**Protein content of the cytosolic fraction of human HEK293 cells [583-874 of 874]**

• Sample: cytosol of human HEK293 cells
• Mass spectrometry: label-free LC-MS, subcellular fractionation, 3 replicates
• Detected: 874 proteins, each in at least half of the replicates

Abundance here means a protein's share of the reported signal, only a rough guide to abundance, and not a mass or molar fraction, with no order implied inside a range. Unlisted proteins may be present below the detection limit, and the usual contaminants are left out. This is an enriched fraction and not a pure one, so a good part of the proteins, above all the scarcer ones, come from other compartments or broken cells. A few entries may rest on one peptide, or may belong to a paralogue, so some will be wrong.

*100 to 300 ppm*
A0A096LPI6 (Uncharacterized protein); A0A0C4DFU2 (Superoxide dismutase); ABCD3: annotated in: peroxisome; ACAT1: annotated in: mitochondrion; ALDH1A2: annotated in: cytoplasm; ANXA2: annotated in: secreted and extracellular space; AP1G1: annotated in: Golgi and cytoplasmic vesicle; AP3B1: annotated in: cytoplasmic vesicle and clathrin-coated vesicle membrane; ATP2A2: annotated in: endoplasmic reticulum and sarcoplasmic reticulum membrane; ATP5F1A: annotated in: mitochondrion and cell membrane; ATP6V1A: annotated in: cytoplasm and cytosol; BUB3: annotated in: nucleus and chromosome; CDKN2A: annotated in: cytoplasm and nucleus; COMT: annotated in: cytoplasm and cell membrane; COPA: annotated in: cytoplasm and Golgi; COPG1: annotated in: cytoplasm and Golgi; DDOST; DDX23: annotated in: nucleus and chromosome; DLD: annotated in: mitochondrion and nucleus; DRG2: annotated in: nucleus and cytoplasm; ERP44: annotated in: endoplasmic reticulum.
FANCI: annotated in: nucleus and cytoplasm; GAA: annotated in: lysosome; GET3: annotated in: cytoplasm and endoplasmic reticulum; GLA: annotated in: lysosome; GNAS: annotated in: cell membrane; GOLPH3: annotated in: Golgi and mitochondrion; GTPBP1: annotated in: cytoplasm; HADHA: annotated in: mitochondrion; hCG_2043426; HMBS: annotated in: cytoplasm and cytosol; HSD17B4: annotated in: peroxisome; IGF2R: annotated in: Golgi and endosome membrane; IPO5: annotated in: cytoplasm and nucleus; IPO7: annotated in: cytoplasm and nucleus; ITGA5: annotated in: cell membrane and cell junction; KIF11: annotated in: cytoplasm and cytoskeleton; LAMTOR5; LGALS3BP: annotated in: secreted and extracellular space; LONP1: annotated in: mitochondrion; MAN2B1: annotated in: lysosome; MAPK1: annotated in: cytoplasm and cytoskeleton.
MBLAC2: annotated in: endoplasmic reticulum and cell membrane; METAP2: annotated in: cytoplasm; MSN: annotated in: cell membrane and cytoplasm; MYO1C; MYO1D: annotated in: cytoplasm and perikaryon; NAA25: annotated in: cytoplasm; NAE1: annotated in: cell membrane; NDUFS7: annotated in: mitochondrion; NOMO3; NPC1: annotated in: late endosome membrane and lysosome; NPLOC4: annotated in: cytoplasm and cytosol; PAK2: annotated in: cytoplasm and nucleus; PDCD10: annotated in: cytoplasm and Golgi; PDHA1: annotated in: mitochondrion; PRKAR1A: annotated in: cell membrane; PRKAR2A: annotated in: cytoplasm and cell membrane; RPA2: annotated in: nucleus and pml body; RPL7A: annotated in: cytoplasm; RPN2: annotated in: endoplasmic reticulum; RSL1D1: annotated in: nucleus and nucleolus; SART3: annotated in: nucleus and nucleoplasm.
SCIN: annotated in: cytoplasm and cytoskeleton; SEPTIN2: annotated in: cytoplasm and cytoskeleton; SF3B2: annotated in: nucleus; SLC25A3; SMC2: annotated in: nucleus and cytoplasm; TFRC: annotated in: cell membrane and melanosome; THOP1: annotated in: cytoplasm; TPR: annotated in: nucleus and nuclear pore complex; UBE2I: annotated in: nucleus and cytoplasm; UNC45A: annotated in: cytoplasm and perinuclear region; UPF1: annotated in: cytoplasm and p-body; UTRN: annotated in: postsynaptic cell membrane and cytoplasm; ZC3H15: annotated in: cytoplasm and nucleus.

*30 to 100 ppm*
A0A087WT80 (1-phosphatidylinositol 4,5-bisphosphate phosphodiesterase (EC 3.1.4.11)); A0A087WYN9 (ATP-dependent RNA helicase DHX29 (EC 3.6.4.13) (DEAH box protein 29)); A0A087X020 (Ribosome maturation protein SBDS); A0A0D9SF60 (Plakophilin-4); ABCC4: annotated in: basolateral cell membrane and apical cell membrane; ACAA2; ACACA: annotated in: cytoplasm and cytosol; ACIN1; ACSL3: annotated in: mitochondrion and peroxisome; ADAM10: annotated in: cell membrane and Golgi; ALDH3A2: annotated in: microsome membrane and endoplasmic reticulum; ANKFY1: annotated in: cytoplasm and endosome membrane; AP1B1: annotated in: Golgi and cytoplasmic vesicle; AP2A2: annotated in: cell membrane and membrane; ATAD3A: annotated in: mitochondrion; ATP1A1: annotated in: cell membrane and basolateral cell membrane; ATP2B1: annotated in: cell membrane and basolateral cell membrane; ATP5F1C: annotated in: mitochondrion; BABAM2; BMP2K: annotated in: nucleus; BOP1: annotated in: nucleus and nucleolus; CALD1; CAMK1: annotated in: cytoplasm and nucleus.
CD276: annotated in: membrane; CDH2: annotated in: cell membrane and sarcolemma; CDK5RAP3: annotated in: endoplasmic reticulum and cytoplasm; CKAP4: annotated in: endoplasmic reticulum and cell membrane; CPVL; CTSC: annotated in: lysosome; CYFIP1: annotated in: cytoplasm and perinuclear region; CYP51A1: annotated in: endoplasmic reticulum and microsome membrane; DDI2: annotated in: cytoplasm and cytosol; DDRGK1: annotated in: endoplasmic reticulum; DHRS4: annotated in: peroxisome and nucleus; DPY30: annotated in: nucleus and Golgi; DRAP1; DSG2: annotated in: cell membrane and cell junction; DTNA: annotated in: cytoplasm and synapse; ECI2: annotated in: mitochondrion and peroxisome; EFNB1: annotated in: cell membrane and membrane raft; EMC2: annotated in: endoplasmic reticulum; EPHA7: annotated in: cell membrane; ERLEC1: annotated in: endoplasmic reticulum; ERMP1: annotated in: endoplasmic reticulum; EXOC3: annotated in: cytoplasm and perinuclear region; EXOC4: annotated in: midbody and midbody ring.
FAF2: annotated in: cytoplasm and lipid droplet; FARP1; FDXR; FLOT1: annotated in: cell membrane and endosome; FTO: annotated in: nucleus and cytoplasm; FUCA2: annotated in: secreted; GGH: annotated in: secreted and extracellular space; GLUD1: annotated in: mitochondrion and endoplasmic reticulum; GNAI2: annotated in: cytoplasm and cytoskeleton; GNB1; GNL3: annotated in: nucleus and nucleolus; H0Y7L2 (Dedicator of cytokinesis protein 7); HMGB3; HMOX2; HSD17B10: annotated in: mitochondrion; HSD17B12: annotated in: endoplasmic reticulum; ILVBL: annotated in: endoplasmic reticulum; IQGAP2; J3KN10 (Phosphatidylinositol 4-kinase alpha); KPNA6; LAMTOR2: annotated in: late endosome membrane and lysosome; LARP1: annotated in: cytoplasm and cytoplasmic granule; LIG1: annotated in: nucleus.
LIN7C: annotated in: cell membrane and basolateral cell membrane; LPCAT1: annotated in: endoplasmic reticulum and Golgi; LRCH2; LYN: annotated in: cell membrane and nucleus; MACF1; ME2: annotated in: mitochondrion; MOV10: annotated in: cytoplasm and p-body; MTHFD1L; MTREX: annotated in: nucleus and nucleoplasm; MYBBP1A: annotated in: cytoplasm and nucleus; MYO5A; NCKAP1: annotated in: cell membrane and cell projection; NDUFA4: annotated in: mitochondrion; NDUFS2: annotated in: mitochondrion; NDUFS3: annotated in: mitochondrion; NNT: annotated in: mitochondrion; NTPCR; NUP210: annotated in: nucleus and nuclear pore complex; OAT: annotated in: mitochondrion; OCLN; P3H1: annotated in: endoplasmic reticulum and secreted; P4HA2: annotated in: endoplasmic reticulum; PAFAH1B1: annotated in: cytoplasm and cytoskeleton.
PALS2: annotated in: membrane; PCYOX1: annotated in: lysosome; PCYOX1L: annotated in: secreted; PDCD6IP: annotated in: cytoplasm and cytosol; PDLIM1: annotated in: cytoplasm and cytoskeleton; PHB1: annotated in: mitochondrion and nucleus; PITRM1: annotated in: mitochondrion; PLCD3: annotated in: membrane and cytoplasm; PLOD3: annotated in: rough endoplasmic reticulum and endoplasmic reticulum; PRDX4: annotated in: cytoplasm and endoplasmic reticulum; PRKAA1: annotated in: cytoplasm and nucleus; PRKAG1; PSMB1: annotated in: cytoplasm and nucleus; PSMB7: annotated in: cytoplasm and nucleus; PUS1; RAB11FIP5: annotated in: cytoplasm and recycling endosome membrane; RAB21: annotated in: endoplasmic reticulum and Golgi; RAB23: annotated in: cell membrane and cytoplasm; RCC2: annotated in: nucleus and nucleolus; RFC2: annotated in: nucleus; RFTN1: annotated in: cell membrane and cytoplasm; RP2: annotated in: cell membrane and cell projection; RPL31.
RPN1: annotated in: endoplasmic reticulum and melanosome; S100A11: annotated in: cytoplasm and nucleus; SAMM50: annotated in: mitochondrion and cytoplasm; SCAMP3: annotated in: membrane; SCARB2: annotated in: lysosome; SCFD1: annotated in: cytoplasm and endoplasmic reticulum; SCYL2; SEC22B: annotated in: endoplasmic reticulum and Golgi; SEC23IP: annotated in: cytoplasmic vesicle and copii-coated vesicle membrane; SFXN1: annotated in: mitochondrion; SHOC2: annotated in: cytoplasm and nucleus; SLC1A5: annotated in: cell membrane and melanosome; SLC25A5: annotated in: mitochondrion and membrane; SLC4A7; SLC5A6: annotated in: cell membrane and apical cell membrane; SMCHD1: annotated in: chromosome; SNTB1: annotated in: cell membrane and sarcolemma; SPR: annotated in: cytoplasm; SRM; STK39: annotated in: cytoplasm and nucleus; SUMF2; SURF4; TIMM44: annotated in: mitochondrion.
TIMM50: annotated in: mitochondrion and nucleus; TMEM43: annotated in: endoplasmic reticulum and nucleus; TMTC3: annotated in: membrane and endoplasmic reticulum; TNPO1: annotated in: cytoplasm and nucleus; TOP2A: annotated in: cytoplasm and nucleus; UFL1: annotated in: endoplasmic reticulum and cytoplasm; ULBP1: annotated in: cell membrane and endoplasmic reticulum; USP9X: annotated in: cytoplasm and cytosol; VAMP7: annotated in: cytoplasmic vesicle and secretory vesicle membrane.

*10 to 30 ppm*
AARS2: annotated in: mitochondrion; ALCAM: annotated in: cell membrane and cell projection; ANK3: annotated in: cytoplasm and cytoskeleton; ARSA; ATP11A; B4DLN1 (cDNA FLJ60124, highly similar to Mitochondrial dicarboxylate carrier); CANX: annotated in: endoplasmic reticulum and mitochondrion; CARMIL1: annotated in: cytoplasm and cytoskeleton; CHID1: annotated in: secreted and lysosome; CPD: annotated in: cell membrane; CXADR: annotated in: cell membrane and basolateral cell membrane.
DIP2B: annotated in: cell projection and dendrite; DIP2C; DNAJC10: annotated in: endoplasmic reticulum; EMC1: annotated in: endoplasmic reticulum; ENPP1: annotated in: cell membrane and basolateral cell membrane; EPCAM; EXOC8: annotated in: cytoplasm and perinuclear region; FERMT2: annotated in: cytoplasm and cell cortex; GOLIM4: annotated in: Golgi and endosome membrane; GPD2: annotated in: mitochondrion; H2AZ1: annotated in: nucleus and chromosome.
HADH; IMMT: annotated in: mitochondrion; ITGA6: annotated in: cell membrane; ITGB1: annotated in: cell membrane and cell projection; ITPR3: annotated in: endoplasmic reticulum and cytoplasmic vesicle; KANK2: annotated in: cytoplasm and mitochondrion; LAMP1: annotated in: lysosome and endosome membrane; LIG3: annotated in: mitochondrion and nucleus; MTX2: annotated in: mitochondrion; NDUFA9: annotated in: mitochondrion; NDUFV1.
NDUFV2; NIBAN2: annotated in: cytoplasm and cytosol; PKP2: annotated in: nucleus and cell junction; PLXNB2: annotated in: cell membrane; PPIC: annotated in: cytoplasm; PTK7: annotated in: membrane and cell junction; PTPRK: annotated in: cell junction and adherens junction; RAB35: annotated in: cell membrane and membrane; SHKBP1; SNTB2: annotated in: membrane and cytoplasmic vesicle; SPTBN2: annotated in: cytoplasm and cytoskeleton.
SRPRA: annotated in: endoplasmic reticulum; SSR1; STK11IP: annotated in: cytoplasm; STOML2: annotated in: cell membrane and mitochondrion; TBC1D10B: annotated in: cytoplasm and cell membrane; TOP1: annotated in: nucleus and nucleolus; UQCRC1: annotated in: mitochondrion; UQCRFS1: annotated in: mitochondrion; ZC3HAV1.

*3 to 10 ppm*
ACAA1: annotated in: peroxisome; AGPS: annotated in: peroxisome; ATP5F1D: annotated in: mitochondrion; BAIAP2; DLAT: annotated in: mitochondrion; DNM2: annotated in: cytoplasm and cytoskeleton; ERBIN: annotated in: cell junction and hemidesmosome; HSPA12A: annotated in: cytoplasm and nucleus; LETM1: annotated in: mitochondrion; LNPEP: annotated in: cell membrane and secreted; SACM1L: annotated in: endoplasmic reticulum and Golgi; SEPTIN9: annotated in: cytoplasm and cytoskeleton; SLC12A9: annotated in: cell membrane and lysosome; SLC39A14: annotated in: cell membrane and apical cell membrane; SSBP1: annotated in: mitochondrion.

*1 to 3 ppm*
RMDN3: annotated in: mitochondrion and cytoplasm.